## SHMT2 (Serine hydroxymethyltransferase, mitochondrial), Homo sapiens [P34897] (entries 1 to 255 of 1277)

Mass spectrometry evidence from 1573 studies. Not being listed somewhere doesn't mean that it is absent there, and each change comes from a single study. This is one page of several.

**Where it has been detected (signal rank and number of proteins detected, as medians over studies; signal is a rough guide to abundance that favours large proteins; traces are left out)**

  JeKo-1 cells: #24 of 5500 (1 study)
  CHME3 cells: #38 of 3800 (1 study)
  KMS-34 cells: #50 of 4700 (1 study)
  RH36 cells: #49 of 4300 (1 study)
  D283 Med cells: #75 of 9600 (1 study)
  1321N1 cells: #82 of 11000 (1 study)
  LS180 cells: #84 of 11000 (1 study)
  proximal tubular epithelial cells: #65 of 6400 (1 study)
  PEO1 cells: #66 of 6300 (1 study)
  SK-MEL-147 cells: #85 of 8000 (1 study)
  HSMM-C3 cells: #62 of 4100 (1 study)
  N/TERT-1 keratinocytes: #84 of 6900 (1 study)
  KCNR cells: #99 of 8700 (1 study)
  22Rv1 cells: #83 of 5100 (9 studies, middle half 72 to 120)
  CD4+ CAR-T cells: #87 of 5100 (1 study)
  LNCaP cells: #86 of 5000 (8 studies, middle half 57 to 120)
  PSN1 cells: #120 of 8900 (1 study)
  ML-2 cells: #97 of 5800 (1 study)
  UMRC-2 cells: #63 of 2400 (1 study)
  OMM2.3 cells: #75 of 3300 (1 study)
  A431 cells: #110 of 6200 (4 studies, 58 to 500)
  NCI-H660 cells: #130 of 9500 (1 study)
  bladder cancer cell lines: #99 of 4900 (1 study)
  CD8+ CAR-T cells: #120 of 6400 (1 study)
  gingival epithelial cells: #49 of 1100 (1 study)
  patient-derived glioblastoma cells: #96 of 4100 (1 study)
  92-1 cells: #82 of 2900 (1 study)
  C3A cells: #89 of 3400 (1 study)
  differentiated neural progenitor cells: #120 of 5900 (1 study)
  iPSC-derived cardiac cells: #130 of 6800 (1 study)
  giant cell tumor of bone cells: #130 of 7000 (1 study)
  OV231 cells: #130 of 7200 (1 study)
  SK-MEL-28 cells: #130 of 7000 (2 studies, 100 to 160)
  liver spheroids: #97 of 3700 (2 studies, 95 to 99)
  acute myeloid leukemia cells: #110 of 4300 (1 study)
  HSC-6 cells: #93 of 3200 (1 study)
  IMR-90 cells: #140 of 7500 (1 study)
  Hep3B2.1-7 cells: #140 of 6600 (1 study)
  RKO cells: #120 of 5200 (9 studies, middle half 98 to 210)
  diffuse intrinsic pontine glioma cells: #87 of 2600 (1 study)
  Huh7 cells (Homo sapiens with SARS coronavirus): #140 of 6500 (1 study)
  AMO-1 cells: #110 of 3900 (2 studies, 100 to 120)
  293T cells: #130 of 5400 (2 studies, 90 to 170)
  KYSE-270 cells: #160 of 8300 (1 study)
  SW620 cells: #120 of 5000 (6 studies, 93 to 190)
  EA.hy926 cells: #160 of 7900 (2 studies, 93 to 220)
  Huh7 cells (Homo sapiens with MERS coronavirus): #150 of 6900 (1 study)
  UPMD2 cells: #100 of 3200 (1 study)
  1411H cells: #82 of 2100 (1 study)
  BLM cells: #160 of 7700 (1 study)
  BPH1 cells: #73 of 1600 (1 study)
  Flp-In T-REx 293 cells: #170 of 8300 (1 study)
  Mast97 cells: #180 of 8700 (1 study)
  MAST109 cells: #180 of 8700 (1 study)
  Ishikawa cells: #140 of 5400 (2 studies, 130 to 140)
  QBI-293 cells: #160 of 7000 (1 study)
  Ramos cells: #130 of 4500 (5 studies, 77 to 200)
  prostate cancer cells: #130 of 4500 (4 studies, 31 to 260)
  SW480 cells: #150 of 6500 (9 studies, middle half 110 to 210)
  SW1463 cells: #180 of 8600 (1 study)
  chronic lymphocytic leukemia cells: #120 of 3800 (3 studies, 120 to 180)
  jejunal enteroids: #160 of 6700 (1 study)
  VM-Cub-1 cells: #95 of 2400 (1 study)
  T-REx-293 cells: #170 of 7100 (2 studies, 160 to 180)
  hepatocyte-like cells: #110 of 3300 (1 study)
  NCI-H23 cells: #150 of 5400 (2 studies, 35 to 260)
  SIG-M5 cells: #150 of 5800 (1 study)
  THP-1 cells (Homo sapiens with Semliki Forest virus): #140 of 4900 (1 study)
  LNCaP-abl cells: #87 of 1900 (1 study)
  KM12SM cells: #160 of 6700 (1 study)
  NCI-H1975 cells: #150 of 5500 (2 studies, 120 to 180)
  H4 cells: #150 of 5100 (1 study)
  PLB-985 cells: #160 of 5900 (1 study)
  osteosarcoma cells: #170 of 7100 (1 study)
  293T cells (Homo sapiens with Severe acute respiratory syndrome coronavirus 2): #180 of 7600 (1 study)
  intestine: #100 of 2600 (1 study)
  SeAx cells: #120 of 3500 (1 study)
  HEL cells: #150 of 5500 (1 study)
  patient-derived tumoroids: #170 of 6600 (1 study)
  choroid plexus organoids: #170 of 6300 (1 study)
  gastric cancer cell lines: #180 of 7500 (1 study)
  SD-1 cells: #160 of 5700 (1 study)
  iPS cells: #120 of 3400 (5 studies, 86 to 290)
  pancreatic cancer cells: #170 of 6300 (3 studies, 48 to 480)
  breast cell lines: #110 of 2300 (1 study)
  HBLAK cells: #110 of 2400 (1 study)
  medulloblastoma tumor: #200 of 8300 (1 study)
  Calu-3 cells: #190 of 7400 (2 studies, 88 to 290)
  SU.86.86 cells: #200 of 7900 (1 study)
  tumor pericytes: #170 of 5600 (1 study)
  primary hepatocytes: #160 of 4900 (3 studies, 130 to 210)
  MD55A3 cells: #200 of 7700 (1 study)
  SW1710 cells: #110 of 2500 (1 study)
  KM12C cells: #190 of 6800 (1 study)
  COR-L24 cells: #210 of 8500 (1 study)
  Huh7 cells (Homo sapiens with Severe acute respiratory syndrome coronavirus 2): #180 of 5900 (2 studies, 72 to 280)
  ACHN cells: #140 of 3400 (1 study)
  NCI-H292 cells: #100 of 2000 (1 study)
  OECM-1 cells: #190 of 6700 (1 study)
  GSC456 glioblastoma stem cells: #200 of 7000 (1 study)
  HEL92.1.7 cells: #180 of 5800 (1 study)
  iPSC-derived podocytes: #140 of 3400 (1 study)
  SF188 cells: #130 of 2800 (1 study)
  TT cells: #220 of 8100 (1 study)
  MNT-1 cells: #190 of 5800 (2 studies, 82 to 300)
  RD cells: #220 of 7700 (2 studies, 33 to 410)
  MOLT-16 cells: #150 of 3400 (1 study)
  RMG-1 cells: #130 of 2500 (1 study)
  UPMM3 cells: #140 of 3200 (1 study)
  induced pluripotent stem cells: #210 of 7000 (20 studies, middle half 130 to 320)
  HEK293A cells: #170 of 4400 (1 study)
  astrocytes (Homo sapiens with Human immunodeficiency virus 1 with Severe acute respiratory syndrome coronavirus 2): #190 of 5600 (1 study)
  HL-60 cells: #180 of 4600 (6 studies, 46 to 870)
  urothelial tumor cells: #160 of 3700 (1 study)
  stem cell-derived cerebral organoids: #190 of 5600 (1 study)
  HepG2 cells: #200 of 6000 (20 studies, middle half 160 to 260)
  lymphoma cell lines: #250 of 9100 (1 study)
  HEK293 cells: #190 of 5300 (54 studies, middle half 150 to 270)
  HEK293 Flp-In cells: #250 of 8400 (1 study)
  ME-1 cells: #210 of 5800 (1 study)
  Ewing sarcoma cells: #230 of 7300 (1 study)
  PNT1A cells: #200 of 5300 (1 study)
  RS4;11 cells: #210 of 5800 (1 study)
  myospheres: #140 of 2500 (1 study)
  PL-21 cells: #210 of 5700 (1 study)
  HK-2 cells: #190 of 4600 (2 studies, 150 to 230)
  KM12 cells: #200 of 5500 (2 studies, 120 to 280)
  NB4 cells: #190 of 4900 (2 studies, 190 to 200)
  HMC3 cells: #250 of 8100 (2 studies, 130 to 370)
  RPMI-8226 cells: #190 of 4900 (3 studies, 150 to 220)
  limbal epithelial stem cells: #180 of 4100 (1 study)
  pancreatic duct-like organoids: #200 of 5200 (2 studies, 180 to 220)
  cultured cancer cells: #260 of 8300 (1 study)
  NALM-6 cells: #260 of 8100 (1 study)
  MDA-MB-468 cells: #220 of 5600 (5 studies, 130 to 580)
  OPM-2 cells: #260 of 8100 (1 study)
  LOUCY cells: #170 of 3600 (1 study)
  A549 cells (Homo sapiens with Human adenovirus C serotype 5): #220 of 5600 (1 study)
  HCCLM3 cells: #220 of 5800 (1 study)
  KARPAS-45 cells: #170 of 3400 (1 study)
  EOL-1 cells: #220 of 5900 (1 study)
  lymphoblastoid cells: #180 of 3600 (2 studies, 140 to 210)
  KBM-7 cells: #260 of 7500 (1 study)
  OV81.2 cells: #250 of 7200 (1 study)
  SK-N-BE(2) cells: #240 of 6600 (2 studies, 230 to 260)
  OCI-AML5 cells: #230 of 5900 (1 study)
  Ewing sarcoma xenograft tumors (Homo sapiens with Mus musculus): #220 of 5600 (1 study)
  Burkitt lymphoma tumor: #210 of 4900 (1 study)
  H1975 cells: #160 of 3000 (1 study)
  C-28/I2 cells: #190 of 3800 (1 study)
  HCC827 cells: #200 of 4500 (2 studies, 140 to 260)
  MKN45 cells: #150 of 2400 (1 study)
  MEG-01 cells: #260 of 7300 (2 studies, 240 to 280)
  DKFZ-BT66 cells: #230 of 5700 (1 study)
  dermal microvascular endothelial cells: #250 of 6700 (2 studies, 170 to 330)
  MDA-MB-435 cells: #140 of 2000 (1 study)
  SET-2 cells: #240 of 5900 (1 study)
  OCI-Ly1 cells: #270 of 7900 (1 study)
  LM3 cells: #220 of 5300 (1 study)
  H460 cells: #210 of 4800 (2 studies, 180 to 240)
  MKL-1 cells (Homo sapiens with Merkel cell polyomavirus): #200 of 3900 (1 study)
  PC-3 cells: #240 of 5800 (10 studies, middle half 190 to 320)
  LP-1 cells: #290 of 8100 (1 study)
  A2780 cells: #250 of 6100 (4 studies, 68 to 260)
  EGI-1 cells: #240 of 5800 (1 study)
  kidney tubular epithelial cells: #300 of 9200 (1 study)
  LS1034 cells: #280 of 7900 (1 study)
  H4 neuroglioma cells: #190 of 3500 (1 study)
  OVCAR-3 cells: #270 of 7300 (3 studies, 54 to 320)
  HPNE cells: #220 of 4900 (1 study)
  T2 cells: #220 of 4700 (1 study)
  LS174T cells: #220 of 4700 (2 studies, 150 to 290)
  WM-266-4 cells: #160 of 2500 (1 study)
  astrocytes: #200 of 4000 (3 studies, 170 to 390)
  HMy2.C1R cells: #280 of 7700 (1 study)
  enteroids: #260 of 6300 (1 study)
  NUGC-4 cells: #160 of 2300 (1 study)
  astrocytes (Homo sapiens with Severe acute respiratory syndrome coronavirus 2): #240 of 5600 (1 study)
  N/TERT keratinocytes: #220 of 4700 (1 study)
  P12-ICHIKAWA cells: #190 of 3300 (1 study)
  urothelial tumoroids: #200 of 3800 (1 study)
  activated CD4+ T cells: #190 of 3400 (1 study)
  VL-17A cells: #260 of 6100 (1 study)
  HCT116 cells: #230 of 5100 (34 studies, middle half 170 to 320)
  T24 cells: #250 of 5700 (3 studies, 130 to 380)
  DLD-1 cells: #200 of 3800 (9 studies, middle half 170 to 320)
  SW480 and SW620 cells: #200 of 3700 (1 study)
  U-87 MG cells: #240 of 5200 (4 studies, 220 to 330)
  HD-MB03 cells: #220 of 4300 (2 studies, 200 to 240)
  NIH:OVCAR-3 cells: #230 of 4900 (1 study)
  SU-DIPGXIII cells: #170 of 2600 (1 study)
  Merkel cell carcinoma xenograft tumor (Homo sapiens with Mus musculus): #340 of 11000 (1 study)
  metastatic tumor: #150 of 2100 (1 study)
  LNCaP AI cells: #270 of 6700 (1 study)
  SK-MEL-2 cells: #270 of 6600 (1 study)
  pericytes: #270 of 6500 (1 study)
  AC16 cells: #270 of 6500 (2 studies, 210 to 340)
  Kasumi-1 cells: #230 of 4500 (3 studies, 210 to 900)
  ALL-SIL cells: #200 of 3300 (1 study)
  JHOC-5 cells: #290 of 6900 (2 studies, 190 to 380)
  LUHMES cells: #240 of 4700 (2 studies, 220 to 250)
  Huh7 cells: #290 of 6900 (13 studies, middle half 110 to 330)
  fibroblasts (Homo sapiens with Human betaherpesvirus 5): #290 of 6900 (1 study)
  HepAD38 cells: #230 of 4400 (1 study)
  low-grade serous ovarian carcinoma cell lines: #260 of 5500 (1 study)
  B-ALL cells: #150 of 1800 (1 study)
  induced hepatocytes: #270 of 5900 (1 study)
  embryonic stem cells: #300 of 7100 (6 studies, 58 to 540)
  HEK293T cells: #240 of 4700 (50 studies, middle half 150 to 340)
  HAP1 cells: #300 of 7000 (12 studies, middle half 250 to 470)
  cervical squamous cell carcinoma cells: #280 of 6300 (1 study)
  internal thoracic artery endothelial cells: #200 of 3000 (1 study)
  pluripotent stem cells: #270 of 5600 (1 study)
  BT-20 cells: #280 of 6000 (2 studies, 160 to 390)
  Expi293F cells: #210 of 3400 (1 study)
  cortical organoids: #250 of 4800 (5 studies, 150 to 1500)
  AsPC-1 cells: #230 of 4000 (3 studies, 210 to 420)
  H9 embryonic stem cells: #240 of 4600 (1 study)
  MM.1S cells: #270 of 5600 (8 studies, middle half 220 to 300)
  medulloblastoma: #320 of 7700 (2 studies, 190 to 450)
  UPMM2 cells: #200 of 3000 (1 study)
  LX-2 cells: #310 of 7300 (2 studies, 260 to 360)
  glioblastoma stem cells: #200 of 2900 (2 studies, 140 to 250)
  A375 cells: #270 of 5600 (16 studies, middle half 180 to 380)
  DKFZ-BT40 cells: #280 of 5600 (1 study)
  SQ20B cells: #210 of 3200 (1 study)
  DU145 cells: #290 of 6200 (2 studies, 160 to 420)
  MDA-MB-231-LM2 cells: #280 of 5600 (1 study)
  DAOY cells: #290 of 5900 (2 studies, 240 to 330)
  NCH82 cells: #190 of 2600 (1 study)
  OVSAHO cells: #260 of 5000 (1 study)
  T47D cells: #240 of 4300 (8 studies, middle half 210 to 320)
  liver: #260 of 4700 (21 studies, middle half 200 to 320)
  hepatocytes: #220 of 3500 (7 studies, 140 to 270)
  vertebra bone marrow: #280 of 5400 (1 study)
  SW48 cells: #220 of 3400 (1 study)
  Calu-3 cells (Homo sapiens with Severe acute respiratory syndrome coronavirus 2): #330 of 7400 (4 studies, 130 to 760)
  iPSC-derived cardioids: #260 of 4600 (1 study)
  THP-1 cells: #250 of 4400 (20 studies, middle half 200 to 320)
  SK-N-SH cells: #220 of 3300 (1 study)
  neural progenitor cells: #290 of 5700 (5 studies, 90 to 580)
  HPAF-II cells: #200 of 2700 (3 studies, 130 to 300)
  organotypic epidermis: #320 of 6700 (1 study)
  PEER cells: #220 of 3400 (1 study)
  MOLT-4 cells: #290 of 5600 (2 studies, 160 to 420)
  Jurkat cells: #270 of 5000 (20 studies, middle half 210 to 350)
  WM239A cells: #330 of 7200 (1 study)
  neural stem cells: #360 of 8400 (2 studies, 230 to 480)
  skin dermal-epidermal junction: #120 of 920 (1 study)
  BE(2)-C cells: #290 of 5400 (2 studies, 98 to 480)
  HUVEC-CS cells: #300 of 5900 (1 study)
  CD4+ T cells: #280 of 5200 (4 studies, 34 to 790)
  MDA-MB-415 cells: #250 of 4000 (1 study)
  iPSC-derived myoblasts: #300 of 5700 (1 study)
  Huh-7 Lunet cells: #200 of 2700 (1 study)